## Cyclin-dependent kinase 2-interacting protein (Cinp), Mus musculus [Q9D0V8]

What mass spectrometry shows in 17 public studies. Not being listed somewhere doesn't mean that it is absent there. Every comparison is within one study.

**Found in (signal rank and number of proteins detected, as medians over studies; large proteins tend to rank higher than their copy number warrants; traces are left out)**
  fetal liver HSPCs [rank 1800 of 3800 (1 study)]
  Th17 cells [rank 2900 of 6000 (1 study)]
  immortalized bone marrow-derived macrophages [rank 4200 of 6300 (1 study)]
  hepatoma cells [rank 5100 of 8600 (1 study)]
  Th2 cells [rank 4700 of 7200 (2 studies, 4600 to 4700)]
  pancreatic cancer cells [rank 4700 of 7100 (1 study)]
  ML-1 cells [rank 5000 of 7100 (1 study)]
  embryonic fibroblasts [rank 5500 of 8800 (1 study)]
  spinal cord stem cell cultures [rank 5200 of 7700 (1 study)]
  liver [rank 5800 of 9200 (2 studies, 4500 to 7000)]
  primary neurons [rank 6200 of 9200 (1 study)]

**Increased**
  activated vs naive, in primary B cells from mouse lymph nodes: 3-fold (n=3)
  LPS and IL-4 (24 h) vs naive, in CD19+ B cells sorted from lymph nodes of adult C57BL/6 mice: 2.7-fold (n=3)
  anti-CD40 + IL-4 (40 h) vs naive, in B cells purified from lymph nodes of adult C57BL/6 mice: 1.8-fold (n=3)
  anti-IgM (40 h) vs naive, in B cells purified from lymph nodes of adult C57BL/6 mice: 2.1-fold (n=3)
  anti-IgM + anti-CD40 (40 h) vs naive, in B cells purified from lymph nodes of adult C57BL/6 mice: 2.8-fold (n=3)
  anti-IgM + anti-CD40 + IL-4 (40 h) vs naive, in B cells purified from lymph nodes of adult C57BL/6 mice: 3.8-fold (n=3)
  anti-IgM + IL-4 (40 h) vs naive, in B cells purified from lymph nodes of adult C57BL/6 mice: 2.9-fold (n=3)
  CD3/CD28 activation for 24 h vs non-stimulated, empty vector, in primary CD4+ T cells from mice transduced with an empty vector: 1.5-fold (n=4)
  CD3/CD28 activation for 48 h vs non-stimulated, empty vector, in primary CD4+ T cells from mice transduced with an empty vector: 1.6-fold (n=4)
  CD3/CD28 stimulation for 48 h vs not stimulated, Foxk1 knockout, in CD8+ T cells from wild-type mice: 1.8-fold (n=4)
  round spermatids vs late diplotene spermatocytes, in sorted male germ cells from mouse testis: 1.7-fold (n=3)

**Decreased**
  Myc knockout vs control, in splenic follicular B cells from mice, sorted and activated in culture with anti-IgM and IL-4 for 24 h: 3-fold (n=3)